## NCU02464 – Neuronal-specific septin-3 in Neurospora crassa

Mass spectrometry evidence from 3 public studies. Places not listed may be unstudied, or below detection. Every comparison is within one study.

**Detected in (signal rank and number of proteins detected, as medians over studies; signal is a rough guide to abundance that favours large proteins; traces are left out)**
* cultured cells; #330 of 3200 (2 studies, 250 to 410)
* mycelium; #450 of 3600 (1 study)
* conidia; #500 of 3600 (1 study)